**Proteome of mitochondria isolated from mouse hearts, cardiomyocyte Rhot1/2 knockout and control pooled (rows 1–170 of 1706)**

Mitochondria were isolated by differential centrifugation from the hearts of 4-week-old mice, combining animals with an embryonic, cardiomyocyte-selective deletion of Rhot1 and Rhot2 and their controls. RHOT1 and RHOT2 (also called Miro1 and Miro2) are GTPases of the mitochondrial outer membrane that link mitochondria to microtubule motor proteins and so control their movement within the cell. A pellet spun at 8,000 g is a crude mitochondrial fraction, so some material from other parts of the cell sediments with it.

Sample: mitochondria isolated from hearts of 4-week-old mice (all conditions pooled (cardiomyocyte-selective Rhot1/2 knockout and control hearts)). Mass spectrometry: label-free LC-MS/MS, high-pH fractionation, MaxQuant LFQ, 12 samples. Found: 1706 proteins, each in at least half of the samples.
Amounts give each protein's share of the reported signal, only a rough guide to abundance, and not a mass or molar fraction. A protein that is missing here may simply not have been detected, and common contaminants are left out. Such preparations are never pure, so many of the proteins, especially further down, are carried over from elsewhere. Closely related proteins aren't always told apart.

ATP synthase F(1) complex catalytic subunit beta, mitochondrial (Atp5f1b): 68000 ppm, annotated in: mitochondrion; ATP synthase F(1) complex subunit alpha, mitochondrial (Atp5f1a): 32000 ppm, annotated in: mitochondrion and cell membrane; Malate dehydrogenase, mitochondrial (Mdh2): 30000 ppm, annotated in: mitochondrion; Isocitrate dehydrogenase [NADP], mitochondrial (Idh2): 20000 ppm, annotated in: mitochondrion; Electron transfer flavoprotein subunit alpha, mitochondrial (Etfa): 19000 ppm, annotated in: mitochondrion; Cytochrome c oxidase subunit 6B1 (Cox6b1): 17000 ppm, annotated in: mitochondrion; Electron transfer flavoprotein subunit beta (Etfb): 16000 ppm, annotated in: mitochondrion; Hydroxyacyl-coenzyme A dehydrogenase, mitochondrial (Hadh): 15000 ppm, annotated in: mitochondrion and nucleus; Succinate--CoA ligase [ADP-forming] subunit beta, mitochondrial (Sucla2): 15000 ppm, annotated in: mitochondrion; Pyruvate dehydrogenase E1 component subunit beta, mitochondrial (Pdhb): 15000 ppm, annotated in: mitochondrion; Creatine kinase S-type, mitochondrial (Ckmt2): 14000 ppm, annotated in: mitochondrion; Trifunctional enzyme subunit alpha, mitochondrial (Hadha): 14000 ppm, annotated in: mitochondrion; Trifunctional enzyme subunit beta, mitochondrial (Hadhb): 14000 ppm, annotated in: mitochondrion and endoplasmic reticulum; Citrate synthase, mitochondrial (Cs): 13000 ppm, annotated in: mitochondrion; Succinate dehydrogenase [ubiquinone] flavoprotein subunit, mitochondrial (Sdha): 13000 ppm, annotated in: mitochondrion; ATP synthase peripheral stalk subunit OSCP, mitochondrial (Atp5po): 12000 ppm, annotated in: mitochondrion; Cytochrome b-c1 complex subunit 2, mitochondrial (Uqcrc2): 12000 ppm, annotated in: mitochondrion; Myosin-6 (Myh6): 11000 ppm, annotated in: cytoplasm and myofibril.
Superoxide dismutase [Mn], mitochondrial (Sod2): 11000 ppm, annotated in: mitochondrion; Myosin regulatory light chain 2, ventricular/cardiac muscle isoform (Myl2): 11000 ppm, annotated in: cytoplasm and myofibril; Cytochrome c oxidase subunit 5A, mitochondrial (Cox5a): 11000 ppm, annotated in: mitochondrion; Cytochrome b-c1 complex subunit 1, mitochondrial (Uqcrc1): 10000 ppm, annotated in: mitochondrion; Enoyl-CoA delta isomerase 1, mitochondrial (Eci1): 10000 ppm, annotated in: mitochondrion; ATP synthase F(1) complex subunit delta, mitochondrial (Atp5f1d): 9400 ppm, annotated in: mitochondrion; Aconitate hydratase, mitochondrial (Aco2): 9200 ppm, annotated in: mitochondrion; Succinate dehydrogenase [ubiquinone] iron-sulfur subunit, mitochondrial (Sdhb): 8700 ppm, annotated in: mitochondrion; Enoyl-CoA hydratase, mitochondrial (Echs1): 8700 ppm, annotated in: mitochondrion; Fumarate hydratase, mitochondrial (Fh): 8700 ppm, annotated in: mitochondrion and cytoplasm; ATP synthase F(1) complex subunit gamma, mitochondrial (Atp5f1c): 8200 ppm, annotated in: mitochondrion; Myosin light chain 3 (Myl3): 8000 ppm; Very long-chain specific acyl-CoA dehydrogenase, mitochondrial (Acadvl): 7300 ppm, annotated in: mitochondrion; 3-ketoacyl-CoA thiolase, mitochondrial (Acaa2): 7200 ppm, annotated in: mitochondrion; Long-chain specific acyl-CoA dehydrogenase, mitochondrial (Acadl): 7100 ppm, annotated in: mitochondrion; Aspartate aminotransferase, mitochondrial (Got2): 6900 ppm, annotated in: mitochondrion and cell membrane; Cytochrome b-c1 complex subunit 6, mitochondrial (Uqcrh): 6900 ppm, annotated in: mitochondrion; Cytochrome b-c1 complex subunit Rieske, mitochondrial (Uqcrfs1): 6800 ppm, annotated in: mitochondrion.
Glutamine amidotransferase-like class 1 domain-containing protein 3, mitochondrial (Gatd3): 6300 ppm, annotated in: mitochondrion; NADH dehydrogenase [ubiquinone] 1 alpha subcomplex subunit 8 (Ndufa8): 6100 ppm, annotated in: mitochondrion; NADH-ubiquinone oxidoreductase 75 kDa subunit, mitochondrial (Ndufs1): 6000 ppm, annotated in: mitochondrion; ATP synthase peripheral stalk subunit F6, mitochondrial (Atp5pf): 5900 ppm, annotated in: mitochondrion; NADH dehydrogenase [ubiquinone] iron-sulfur protein 8, mitochondrial (Ndufs8): 5900 ppm, annotated in: mitochondrion; Cytochrome c, somatic (Cycs): 5900 ppm, annotated in: mitochondrion; Dihydrolipoyl dehydrogenase, mitochondrial (Dld): 5800 ppm, annotated in: mitochondrion and nucleus; Acetyl-CoA acetyltransferase, mitochondrial (Acat1): 5700 ppm, annotated in: mitochondrion; ADP/ATP translocase 1 (Slc25a4): 5500 ppm, annotated in: mitochondrion and membrane; NADH dehydrogenase [ubiquinone] 1 alpha subcomplex subunit 10, mitochondrial (Ndufa10): 5300 ppm, annotated in: mitochondrion; Medium-chain specific acyl-CoA dehydrogenase, mitochondrial (Acadm): 5200 ppm, annotated in: mitochondrion; Cytochrome b-c1 complex subunit 7 (Uqcrb): 5200 ppm, annotated in: mitochondrion; Cytochrome c oxidase subunit 5B, mitochondrial (Cox5b): 5100 ppm, annotated in: mitochondrion; Pyruvate dehydrogenase E1 component subunit alpha, somatic form, mitochondrial (Pdha1): 4900 ppm, annotated in: mitochondrion; Dihydrolipoyllysine-residue acetyltransferase component of pyruvate dehydrogenase complex, mitochondrial (Dlat): 4700 ppm, annotated in: mitochondrion; Succinate--CoA ligase [ADP/GDP-forming] subunit alpha, mitochondrial (Suclg1): 4600 ppm, annotated in: mitochondrion; Isocitrate dehydrogenase [NAD] subunit gamma 1, mitochondrial (Idh3g): 4500 ppm, annotated in: mitochondrion; Tropomyosin alpha-1 chain (Tpm1): 4400 ppm, annotated in: cytoplasm and cytoskeleton.
ATP synthase F(0) complex subunit e, mitochondrial (Atp5me): 4400 ppm, annotated in: mitochondrion; Ubiquinone biosynthesis protein COQ9, mitochondrial (Coq9): 4300 ppm, annotated in: mitochondrion; Protein NipSnap homolog 2 (Nipsnap2): 4300 ppm, annotated in: mitochondrion and cytoplasm; 2,4-dienoyl-CoA reductase [(3E)-enoyl-CoA-producing], mitochondrial (Decr1): 4300 ppm, annotated in: mitochondrion; 10 kDa heat shock protein, mitochondrial (Hspe1): 4100 ppm, annotated in: mitochondrion; NADH dehydrogenase [ubiquinone] iron-sulfur protein 2, mitochondrial (Ndufs2): 4000 ppm, annotated in: mitochondrion; Isocitrate dehydrogenase [NAD] subunit alpha, mitochondrial (Idh3a): 4000 ppm, annotated in: mitochondrion; NADH dehydrogenase [ubiquinone] flavoprotein 1, mitochondrial (Ndufv1): 4000 ppm, annotated in: mitochondrion; Peptidyl-prolyl cis-trans isomerase F, mitochondrial (Ppif): 4000 ppm, annotated in: mitochondrion; Acyl-coenzyme A thioesterase 2, mitochondrial (Acot2): 3900 ppm, annotated in: mitochondrion; Short-chain specific acyl-CoA dehydrogenase, mitochondrial (Acads): 3800 ppm, annotated in: mitochondrion; Elongation factor Tu, mitochondrial (Tufm): 3800 ppm, annotated in: mitochondrion; NADH dehydrogenase [ubiquinone] iron-sulfur protein 3, mitochondrial (Ndufs3): 3500 ppm, annotated in: mitochondrion; NADH dehydrogenase [ubiquinone] iron-sulfur protein 4, mitochondrial (Ndufs4): 3400 ppm, annotated in: mitochondrion; 3-hydroxyisobutyrate dehydrogenase, mitochondrial (Hibadh): 3300 ppm, annotated in: mitochondrion; Prohibitin 1 (Phb1): 3300 ppm, annotated in: mitochondrion and nucleus; 60 kDa heat shock protein, mitochondrial (Hspd1): 3200 ppm, annotated in: mitochondrion; ADP/ATP translocase 2 (Slc25a5): 3100 ppm, annotated in: mitochondrion and membrane.
Cytochrome c oxidase subunit 2 (Mtco2): 3100 ppm, annotated in: mitochondrion; Proteasome subunit beta type-5 (Psmb5): 3100 ppm, found in 8 of 12, annotated in: cytoplasm and nucleus; MICOS complex subunit Mic19 (Chchd3): 2900 ppm, annotated in: mitochondrion and cytoplasm; Acyl-coenzyme A thioesterase 13 (Acot13): 2900 ppm, annotated in: cytoplasm and cytosol; ATP synthase F(1) complex subunit epsilon, mitochondrial (Atp5f1e): 2800 ppm, annotated in: mitochondrion; NADH dehydrogenase [ubiquinone] flavoprotein 2, mitochondrial (Ndufv2): 2800 ppm, annotated in: mitochondrion; Electron transfer flavoprotein-ubiquinone oxidoreductase, mitochondrial (Etfdh): 2800 ppm, annotated in: mitochondrion; Acyl carrier protein, mitochondrial (Ndufab1): 2700 ppm, annotated in: mitochondrion; Cytochrome c oxidase subunit 7A1, mitochondrial (Cox7a1): 2700 ppm, annotated in: mitochondrion; NADH dehydrogenase [ubiquinone] 1 beta subcomplex subunit 7 (Ndufb7): 2600 ppm, annotated in: mitochondrion; Prohibitin-2 (Phb2): 2600 ppm, annotated in: mitochondrion and cytoplasm; Long-chain-fatty-acid--CoA ligase 1 (Acsl1): 2600 ppm, annotated in: mitochondrion and peroxisome; Peroxiredoxin-5, mitochondrial (Prdx5): 2500 ppm, annotated in: mitochondrion and cytoplasm; Cytochrome c oxidase subunit NDUFA4 (Ndufa4): 2500 ppm, annotated in: mitochondrion; Metaxin-2 (Mtx2): 2500 ppm, annotated in: mitochondrion; ATP synthase peripheral stalk subunit d, mitochondrial (Atp5pd): 2400 ppm, annotated in: mitochondrion; NADH dehydrogenase [ubiquinone] iron-sulfur protein 5 (Ndufs5): 2400 ppm, annotated in: mitochondrion; Elongation factor 1-alpha 2 (Eef1a2): 2300 ppm, annotated in: endoplasmic reticulum.
NADH dehydrogenase [ubiquinone] 1 alpha subcomplex subunit 2 (Ndufa2): 2300 ppm, annotated in: mitochondrion; Delta(3,5)-Delta(2,4)-dienoyl-CoA isomerase, mitochondrial (Ech1): 2200 ppm, annotated in: mitochondrion and peroxisome; NADH dehydrogenase [ubiquinone] iron-sulfur protein 6, mitochondrial (Ndufs6): 2200 ppm, annotated in: mitochondrion; NADH dehydrogenase [ubiquinone] 1 beta subcomplex subunit 9 (Ndufb9): 2200 ppm, annotated in: mitochondrion; Fructose-bisphosphate aldolase A (Aldoa): 2200 ppm, annotated in: cytoplasm and myofibril; Cytochrome c oxidase subunit 6A2, mitochondrial (Cox6a2): 2200 ppm, annotated in: mitochondrion; Succinyl-CoA:3-ketoacid coenzyme A transferase 1, mitochondrial (Oxct1): 2200 ppm, annotated in: mitochondrion; Thioredoxin-dependent peroxide reductase, mitochondrial (Prdx3): 2100 ppm, annotated in: mitochondrion and cytoplasm; Stress-70 protein, mitochondrial (Hspa9): 2000 ppm, annotated in: mitochondrion and nucleus; Guanine nucleotide-binding protein G(s) subunit alpha isoforms short (Gnas): 2000 ppm, annotated in: cell membrane; ATP synthase peripheral stalk subunit b, mitochondrial (Atp5pb): 2000 ppm, annotated in: mitochondrion; NADH dehydrogenase [ubiquinone] 1 alpha subcomplex subunit 6 (Ndufa6): 1900 ppm, annotated in: mitochondrion; Cytochrome b-c1 complex subunit 9 (Uqcr10): 1900 ppm, annotated in: mitochondrion; Methylcrotonoyl-CoA carboxylase beta chain, mitochondrial (Mccc2): 1900 ppm, annotated in: mitochondrion; ATP synthase F(0) complex subunit f, mitochondrial (Atp5mf): 1900 ppm, annotated in: mitochondrion; Hydroxysteroid dehydrogenase-like protein 2 (Hsdl2): 1900 ppm, annotated in: peroxisome and mitochondrion; NADH dehydrogenase [ubiquinone] 1 alpha subcomplex subunit 9, mitochondrial (Ndufa9): 1800 ppm, annotated in: mitochondrion; Leucine-rich PPR motif-containing protein, mitochondrial (Lrpprc): 1800 ppm, annotated in: mitochondrion and nucleus.
Aldehyde dehydrogenase, mitochondrial (Aldh2): 1700 ppm, annotated in: mitochondrion; Non-selective voltage-gated ion channel VDAC1 (Vdac1): 1700 ppm, annotated in: mitochondrion and cell membrane; Dihydrolipoyllysine-residue succinyltransferase component of 2-oxoglutarate dehydrogenase complex, mitochondrial (Dlst): 1600 ppm, annotated in: mitochondrion and nucleus; Acetyl-coenzyme A synthetase 2-like, mitochondrial (Acss1): 1500 ppm, annotated in: mitochondrion; Myosin-binding protein C, cardiac-type (Mybpc3): 1500 ppm; Carnitine O-palmitoyltransferase 2, mitochondrial (Cpt2): 1400 ppm, annotated in: mitochondrion; Glyceraldehyde-3-phosphate dehydrogenase (Gapdh): 1400 ppm, annotated in: cytoplasm and cytosol; MICOS complex subunit MIC13 (Micos13): 1400 ppm, annotated in: mitochondrion; ADP-ribose glycohydrolase MACROD1 (Macrod1): 1400 ppm, annotated in: nucleus; NADH dehydrogenase [ubiquinone] 1 alpha subcomplex subunit 12 (Ndufa12): 1300 ppm, annotated in: mitochondrion; Atypical kinase COQ8A, mitochondrial (Coq8a): 1300 ppm, annotated in: mitochondrion; Alpha-actinin-2 (Actn2): 1300 ppm, annotated in: cytoplasm and myofibril; Alpha-crystallin B chain (Cryab): 1300 ppm, annotated in: cytoplasm and cytosol; MICOS complex subunit Mic60 (Immt): 1300 ppm, annotated in: mitochondrion; Isovaleryl-CoA dehydrogenase, mitochondrial (Ivd): 1300 ppm, annotated in: mitochondrion; Cytochrome c oxidase subunit 6A1, mitochondrial (Cox6a1): 1300 ppm, annotated in: mitochondrion; 3-hydroxyacyl-CoA dehydrogenase type-2 (Hsd17b10): 1300 ppm, annotated in: mitochondrion; Neurolysin, mitochondrial (Nln): 1300 ppm, annotated in: mitochondrion and cytoplasm.
Myosin-3 (Myh3): 1200 ppm, found in 10 of 12, annotated in: cytoplasm and myofibril; NADH dehydrogenase [ubiquinone] 1 alpha subcomplex subunit 5 (Ndufa5): 1200 ppm, annotated in: mitochondrion; Cytochrome b-c1 complex subunit 8 (Uqcrq): 1200 ppm, annotated in: mitochondrion; Mitochondrial import inner membrane translocase subunit Tim9 (Timm9): 1100 ppm, annotated in: mitochondrion; Glutamate dehydrogenase 1, mitochondrial (Glud1): 1100 ppm, annotated in: mitochondrion and endoplasmic reticulum; ATP synthase F(0) complex subunit 8 (Mtatp8): 1100 ppm, annotated in: mitochondrion; NADH dehydrogenase [ubiquinone] 1 beta subcomplex subunit 10 (Ndufb10): 1100 ppm, annotated in: mitochondrion; Myoglobin (Mb): 1000 ppm, annotated in: cytoplasm and sarcoplasm; Cytochrome c oxidase subunit 4 isoform 1, mitochondrial (Cox4i1): 1000 ppm, annotated in: mitochondrion; Methylmalonate-semialdehyde/malonate-semialdehyde dehydrogenase [acylating], mitochondrial (Aldh6a1): 1000 ppm, annotated in: mitochondrion; NADH dehydrogenase [ubiquinone] flavoprotein 3, mitochondrial (Ndufv3): 1000 ppm, annotated in: mitochondrion; Desmin (Des): 1000 ppm, annotated in: cytoplasm and myofibril; Propionyl-CoA carboxylase beta chain, mitochondrial (Pccb): 1000 ppm, annotated in: mitochondrion; NADH dehydrogenase [ubiquinone] iron-sulfur protein 7, mitochondrial (Ndufs7): 1000 ppm, annotated in: mitochondrion; Prosaposin (Psap): 1000 ppm, annotated in: secreted and lysosome; NADH dehydrogenase [ubiquinone] 1 alpha subcomplex subunit 7 (Ndufa7): 1000 ppm, annotated in: mitochondrion; Methylmalonyl-CoA epimerase, mitochondrial (Mcee): 990 ppm, annotated in: mitochondrion; Citramalyl-CoA lyase, mitochondrial (Clybl): 990 ppm, annotated in: mitochondrion.
Adenosine 5'-monophosphoramidase HINT2 (Hint2): 980 ppm, annotated in: mitochondrion; Troponin I, cardiac muscle (Tnni3): 960 ppm; Short/branched chain specific acyl-CoA dehydrogenase, mitochondrial (Acadsb): 960 ppm, annotated in: mitochondrion; NADH dehydrogenase [ubiquinone] 1 alpha subcomplex subunit 1 (Ndufa1): 930 ppm, annotated in: mitochondrion; Ornithine aminotransferase, mitochondrial (Oat): 890 ppm, annotated in: mitochondrion; Troponin T, cardiac muscle (Tnnt2): 880 ppm; Carnitine O-palmitoyltransferase 1, muscle isoform (Cpt1b): 880 ppm, annotated in: mitochondrion; Platelet glycoprotein 4 (Cd36): 860 ppm, annotated in: cell membrane and apical cell membrane; Sterol carrier protein 2 (Scp2): 850 ppm, annotated in: cytoplasm and peroxisome; Lon protease homolog, mitochondrial (Lonp1): 840 ppm, annotated in: mitochondrion; Cytochrome c1, heme protein, mitochondrial (Cyc1): 840 ppm, annotated in: mitochondrion; ATP synthase F(0) complex subunit j, mitochondrial (Atp5mj): 840 ppm, annotated in: mitochondrion; Calsequestrin-2 (Casq2): 840 ppm, annotated in: sarcoplasmic reticulum lumen; Ubiquinone biosynthesis monooxygenase COQ6, mitochondrial (Coq6): 820 ppm, annotated in: mitochondrion and Golgi; Alpha-ketoglutarate dehydrogenase component 4 (Kgd4): 820 ppm, annotated in: mitochondrion; 3-hydroxyisobutyryl-CoA hydrolase, mitochondrial (Hibch): 820 ppm, annotated in: mitochondrion; Apoptosis-inducing factor 1, mitochondrial (Aifm1): 820 ppm, annotated in: mitochondrion and cytoplasm; Mitochondrial import inner membrane translocase subunit Tim8 A (Timm8a1): 800 ppm, annotated in: mitochondrion.
Heat shock protein 75 kDa, mitochondrial (Trap1): 800 ppm, annotated in: mitochondrion; NADH dehydrogenase [ubiquinone] 1 beta subcomplex subunit 1 (Ndufb1): 770 ppm, annotated in: mitochondrion; NADH dehydrogenase [ubiquinone] 1 subunit C2 (Ndufc2): 750 ppm, annotated in: mitochondrion; NADH dehydrogenase [ubiquinone] 1 beta subcomplex subunit 3 (Ndufb3): 750 ppm, annotated in: mitochondrion; Branched-chain-amino-acid aminotransferase, mitochondrial (Bcat2): 750 ppm, annotated in: mitochondrion; Methylmalonyl-CoA mutase, mitochondrial (Mmut): 740 ppm, annotated in: mitochondrion and cytoplasm; Serpin H1 (Serpinh1): 740 ppm, annotated in: endoplasmic reticulum; Heat shock cognate 71 kDa protein (Hspa8): 740 ppm, annotated in: cytoplasm and melanosome.

The most abundant proteins are ATP synthase subunits, TCA cycle enzymes such as malate dehydrogenase, citrate synthase and aconitase, and fatty acid beta-oxidation enzymes including the trifunctional enzyme and the long-chain acyl-CoA dehydrogenases. This fits the heart's heavy reliance on fatty acid oxidation. Cardiac myosin heavy chain and the ventricular light chains also rank near the top, showing that sarcomeric proteins carry over into this crude preparation. Values are each protein's share of the total measured intensity, not absolute amounts.